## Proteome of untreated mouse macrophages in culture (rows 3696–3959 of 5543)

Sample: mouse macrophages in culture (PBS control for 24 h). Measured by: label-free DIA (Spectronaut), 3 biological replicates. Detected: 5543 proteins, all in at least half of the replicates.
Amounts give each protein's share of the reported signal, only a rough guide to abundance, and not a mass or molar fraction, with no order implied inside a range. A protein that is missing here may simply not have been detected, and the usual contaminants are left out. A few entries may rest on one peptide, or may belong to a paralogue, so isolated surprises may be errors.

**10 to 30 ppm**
gene name	name
Abhd10	Palmitoyl-protein thioesterase ABHD10, mitochondrial
Afg3l1	Mitochondrial inner membrane m-AAA protease component AFG3L1
Agpat2	1-acyl-sn-glycerol-3-phosphate acyltransferase beta
Alkbh5	RNA demethylase ALKBH5
Ampd3	AMP deaminase 3
Ankle2	Ankyrin repeat and LEM domain-containing protein 2
Ankrd46	Ankyrin repeat domain-containing protein 46
Ankzf1	tRNA endonuclease ANKZF1
Ap5z1	AP-5 complex subunit zeta-1
Arrb2	Beta-arrestin-2
Atg2b	Autophagy-related protein 2 homolog B
Atp11c	Phospholipid-transporting ATPase 11C
Atxn2	Ataxin-2
Auh	Methylglutaconyl-CoA hydratase, mitochondrial
Bet1l	BET1-like protein
Bud31	Protein BUD31 homolog
Cblb	E3 ubiquitin-protein ligase CBL-B
Ccdc167	Coiled-coil domain-containing protein 167
Ccdc25	Coiled-coil domain-containing protein 25
Ccdc43	Coiled-coil domain-containing protein 43
Cd74	H-2 class II histocompatibility antigen gamma chain
Cdc23	Cell division cycle protein 23 homolog
Cdc26	Anaphase-promoting complex subunit CDC26
Cdc40	Pre-mRNA-processing factor 17
Cebpz	CCAAT/enhancer-binding protein zeta
Cetn2	Centrin-2
Chac2	Putative glutathione-specific gamma-glutamylcyclotransferase 2
Chd1	Chromodomain-helicase-DNA-binding protein 1
Colec12	Collectin-12
Coq3	Ubiquinone biosynthesis O-methyltransferase, mitochondrial
Cpq	Carboxypeptidase Q
Cyp4f14	Leukotriene-B4 omega-hydroxylase 3
Dcakd	Dephospho-CoA kinase domain-containing protein
Ddx20	Probable ATP-dependent RNA helicase DDX20
Ddx52	Probable ATP-dependent RNA helicase DDX52
Derl2	Derlin-2
Dffa	DNA fragmentation factor subunit alpha
Dhdh	Trans-1,2-dihydrobenzene-1,2-diol dehydrogenase
Dhrsx	Polyprenol dehydrogenase
Dido1	Death-inducer obliterator 1
Dlgap4	Disks large-associated protein 4
Dnaaf5	Dynein axonemal assembly factor 5
Dnajb4	DnaJ homolog subfamily B member 4
Eif4a2	Eukaryotic initiation factor 4A-II
Elmod2	ELMO domain-containing protein 2
Emb	Embigin
Ercc4	DNA repair endonuclease XPF
Etfrf1	Electron transfer flavoprotein regulatory factor 1
Fam3a	Protein FAM3A
Fhip2a	FHF complex subunit HOOK interacting protein 2A
Ftcd	Formimidoyltransferase-cyclodeaminase
Gbe1	1,4-alpha-glucan-branching enzyme
Ghdc	GH3 domain-containing protein
Glipr2	Golgi-associated plant pathogenesis-related protein 1
Gmip	GEM-interacting protein
Gne	Bifunctional UDP-N-acetylglucosamine 2-epimerase/N-acetylmannosamine kinase
Golim4	Golgi integral membrane protein 4
Golm1	Golgi membrane protein 1
Gopc	Golgi-associated PDZ and coiled-coil motif-containing protein
Gpkow	G-patch domain and KOW motifs-containing protein
Gprin3	G protein-regulated inducer of neurite outgrowth 3
Gpt	Alanine aminotransferase 1
Gsk3a	Glycogen synthase kinase-3 alpha
Gys1	Glycogen [starch] synthase, muscle
H2-Ab1	H-2 class II histocompatibility antigen, A beta chain
H3-5/H3-3a	Histone H3.3C
Haus5	HAUS augmin-like complex subunit 5
Hdgfl2	Hepatoma-derived growth factor-related protein 2
Heatr6	HEAT repeat-containing protein 6
Hells	Lymphocyte-specific helicase
Hfe	Hereditary hemochromatosis protein homolog
Higd1a	HIG1 domain family member 1A, mitochondrial
Hint3	Adenosine 5'-monophosphoramidase HINT3
Hmgcr	3-hydroxy-3-methylglutaryl-coenzyme A reductase
Hmgn5	High mobility group nucleosome-binding domain-containing protein 5
Homer3	Homer protein homolog 3
Hscb	Iron-sulfur cluster co-chaperone protein HscB
Hsdl2	Hydroxysteroid dehydrogenase-like protein 2
Hycc1	Hyccin
Igfbp7	Insulin-like growth factor-binding protein 7
Ints10	Integrator complex subunit 10
Ints2	Integrator complex subunit 2
Irak4	Interleukin-1 receptor-associated kinase 4
Irgq	Immunity-related GTPase family Q protein
Isg20l2	Interferon-stimulated 20 kDa exonuclease-like 2
Ivns1abp	Influenza virus NS1A-binding protein homolog
Kcmf1	E3 ubiquitin-protein ligase KCMF1
Kcnip3	Calsenilin
Kif11	Kinesin-like protein KIF11
Kif23	Kinesin-like protein KIF23
Klhdc4	Kelch domain-containing protein 4
Ldah	Lipid droplet-associated hydrolase
Llph	Protein LLP homolog
Lpp	Lipoma-preferred partner homolog
Lrba	Lipopolysaccharide-responsive and beige-like anchor protein
Lrrc8a	Volume-regulated anion channel subunit LRRC8A
Lrrc8c	Volume-regulated anion channel subunit LRRC8C
Lsm2	U6 snRNA-associated Sm-like protein LSm2
Lsm5	U6 snRNA-associated Sm-like protein LSm5
Macrod1	ADP-ribose glycohydrolase MACROD1
Mad1l1	Mitotic spindle assembly checkpoint protein MAD1
Map3k5	Mitogen-activated protein kinase kinase kinase 5
Mapk1ip1l	MAPK-interacting and spindle-stabilizing protein-like
Mbnl2	Muscleblind-like protein 2
Mcm3ap	Germinal-center associated nuclear protein
Mdc1	Mediator of DNA damage checkpoint protein 1
Med14	Mediator of RNA polymerase II transcription subunit 14
Mertk	Tyrosine-protein kinase Mer
Micu2	Calcium uptake protein 2, mitochondrial
Mink1	Misshapen-like kinase 1
Mkln1	Muskelin
Mlkl	Mixed lineage kinase domain-like protein
Mocs1	Molybdenum cofactor biosynthesis protein 1
Mpi	Mannose-6-phosphate isomerase
Mrpl44	Large ribosomal subunit protein mL44
Mrps18a	Large ribosomal subunit protein mL66
Mrps26	Small ribosomal subunit protein mS26
Mtmr1	Phosphatidylinositol-3-phosphate phosphatase MTMR1
Mtnd4	NADH-ubiquinone oxidoreductase chain 4
Myo1b	Unconventional myosin-Ib
Nacad	NAC-alpha domain-containing protein 1
Nbn	Nibrin
Nbr1	Next to BRCA1 gene 1 protein
Ncapg2	Condensin-2 complex subunit G2
Nck2	Cytoplasmic protein NCK2
Ncor1	Nuclear receptor corepressor 1
Ndst1	Bifunctional heparan sulfate N-deacetylase/N-sulfotransferase 1
Ndufaf1	Complex I intermediate-associated protein 30, mitochondrial
Ndufaf7	Protein arginine methyltransferase NDUFAF7, mitochondrial
Nectin2	Nectin-2
Nedd4l	E3 ubiquitin-protein ligase NEDD4-like
Nelfe	Negative elongation factor E
Nfyb	Nuclear transcription factor Y subunit beta
Nhlrc2	NHL repeat-containing protein 2
Nifk	MKI67 FHA domain-interacting nucleolar phosphoprotein
Ninj1	Ninjurin-1
Nipbl	Nipped-B-like protein
Nme3	Nucleoside diphosphate kinase 3
Nmi	N-myc-interactor
Nmt2	Glycylpeptide N-tetradecanoyltransferase 2
Noc4l	Nucleolar complex protein 4 homolog
Nop14	Nucleolar protein 14
Nt5dc3	5'-nucleotidase domain-containing protein 3
Nubpl	Iron-sulfur cluster transfer protein NUBPL
Nudcd1	NudC domain-containing protein 1
Nudt19	Acyl-coenzyme A diphosphatase NUDT19
Nup37	Nucleoporin Nup37
Osbpl11	Oxysterol-binding protein-related protein 11
Otud4	OTU domain-containing protein 4
Oxa1l	Mitochondrial inner membrane protein OXA1L
Pals2	Protein PALS2
Pam16	Mitochondrial import inner membrane translocase subunit TIM16
Pank4	4'-phosphopantetheine phosphatase
Parl	Presenilin-associated rhomboid-like protein, mitochondrial
Pbk	Lymphokine-activated killer T-cell-originated protein kinase
Pc	Pyruvate carboxylase, mitochondrial
Pdk3	[Pyruvate dehydrogenase (acetyl-transferring)] kinase isozyme 3, mitochondrial
Pex16	Peroxisomal membrane protein PEX16
Pggt1b	Geranylgeranyl transferase type-1 subunit beta
Phax	Phosphorylated adapter RNA export protein
Phka2	Phosphorylase b kinase regulatory subunit alpha, liver isoform
Phldb1	Pleckstrin homology-like domain family B member 1
Pih1d1	PIH1 domain-containing protein 1
Pik3c2a	Phosphatidylinositol 4-phosphate 3-kinase C2 domain-containing subunit alpha
Pithd1	PITH domain-containing protein 1
Plin2	Perilipin-2
Pnpla6	Patatin-like phospholipase domain-containing protein 6
Ppfia2	Liprin-alpha-2
Ppm1f	Protein phosphatase 1F
Ppp2r1b	Serine/threonine-protein phosphatase 2A 65 kDa regulatory subunit A beta isoform
Ppp4r3b	Serine/threonine-protein phosphatase 4 regulatory subunit 3B
Pptc7	Protein phosphatase PTC7 homolog
Prim2	DNA primase large subunit
Prkd2	Serine/threonine-protein kinase D2
Prkra	Interferon-inducible double-stranded RNA-dependent protein kinase activator A
Ptpn2	Tyrosine-protein phosphatase non-receptor type 2
Ptrhd1	Putative peptidyl-tRNA hydrolase PTRHD1
Pwp2	Periodic tryptophan protein 2 homolog
Qpctl	Glutaminyl-peptide cyclotransferase-like protein
Ralgapa2	Ral GTPase-activating protein subunit alpha-2
Rbbp6	E3 ubiquitin-protein ligase RBBP6
Rbm27	RNA-binding protein 27
Rbm28	RNA-binding protein 28
Rfc5	Replication factor C subunit 5
Ric8a	Chaperone Ric-8A
Ripk3	Receptor-interacting serine/threonine-protein kinase 3
Rnf126	E3 ubiquitin-protein ligase RNF126
Rnf128	E3 ubiquitin-protein ligase RNF128
Rpap3	RNA polymerase II-associated protein 3
Rpe	Ribulose-phosphate 3-epimerase
Rps6kb2	Ribosomal protein S6 kinase beta-2
Rrp8	Ribosomal RNA-processing protein 8
Rtn1	Reticulon-1
Rwdd4	RWD domain-containing protein 4
Sap30bp	SAP30-binding protein
Sardh	Sarcosine dehydrogenase, mitochondrial
Sbno1	Protein strawberry notch homolog 1
Seh1l	Nucleoporin SEH1
Selenot	Thioredoxin reductase-like selenoprotein T
Septin10	Septin-10
Septin6	Septin-6
Serinc3	Serine incorporator 3
Setdb1	Histone-lysine N-methyltransferase SETDB1
Slc25a45	Solute carrier family 25 member 45
Slc30a7	Zinc transporter 7
Slc4a2	Anion exchange protein 2
Slu7	Pre-mRNA-splicing factor SLU7
Smpd2	Sphingomyelin phosphodiesterase 2
Snx18	Sorting nexin-18
Spdl1	Protein Spindly
Specc1	Cytospin-B
Spg11	Spatacsin
Srpk2	SRSF protein kinase 2
Stam	Signal transducing adapter molecule 1
Stat5b	Signal transducer and activator of transcription 5B
Stx5	Syntaxin-5
Synj2	Synaptojanin-2
Tacc3	Transforming acidic coiled-coil-containing protein 3
Tax1bp1	Tax1-binding protein 1 homolog
Tbcel	Tubulin-specific chaperone cofactor E-like protein
Tecpr1	Tectonin beta-propeller repeat-containing protein 1
Tfam	Transcription factor A, mitochondrial
Tgfb1	Transforming growth factor beta-1 proprotein
Tma16	Translation machinery-associated protein 16
Tmem106b	Transmembrane protein 106B
Tmem38b	Trimeric intracellular cation channel type B
Tmf1	TATA element modulatory factor
Tnc	Tenascin
Tp53bp1	TP53-binding protein 1
Tp53rkb	EKC/KEOPS complex subunit Tp53rkb
Triap1	TP53-regulated inhibitor of apoptosis 1
Trpm6	Transient receptor potential cation channel subfamily M member 6
Tsen34	tRNA-splicing endonuclease subunit Sen34
Tsr2	Pre-rRNA-processing protein TSR2 homolog
Txndc15	Thioredoxin domain-containing protein 15
Tyk2	Non-receptor tyrosine-protein kinase TYK2
Ube2h	Ubiquitin-conjugating enzyme E2 H
Ube2s	Ubiquitin-conjugating enzyme E2 S
Ube3c	Ubiquitin-protein ligase E3C
Ubfd1	Ubiquitin domain-containing protein UBFD1
Uhrf2	E3 ubiquitin-protein ligase UHRF2
Unc45a	Protein unc-45 homolog A
Usp24	Ubiquitin carboxyl-terminal hydrolase 24
Utp15	U3 small nucleolar RNA-associated protein 15 homolog
Utp4	U3 small nucleolar RNA-associated protein 4 homolog
Vamp4	Vesicle-associated membrane protein 4
Vma12	Vacuolar ATPase assembly protein VMA12
Vps33b	Vacuolar protein sorting-associated protein 33B
Vps37a	Vacuolar protein sorting-associated protein 37A
Vrk3	Serine/threonine-protein kinase VRK3
Wdr44	WD repeat-containing protein 44
Wdr46	WD repeat-containing protein 46
Wdr74	WD repeat-containing protein 74
Wdr82	WD repeat-containing protein 82
Wwp2	NEDD4-like E3 ubiquitin-protein ligase WWP2
Xab2	Pre-mRNA-splicing factor SYF1
Xpo7	Exportin-7
Xrcc5	X-ray repair cross-complementing protein 5
Xrn1	5'-3' exoribonuclease 1
Yipf5	Protein YIPF5
Zc3h18	Zinc finger CCCH domain-containing protein 18
Zfyve1	Zinc finger FYVE domain-containing protein 1
Zng1	Zinc-regulated GTPase metalloprotein activator 1
Zswim8	Zinc finger SWIM domain-containing protein 8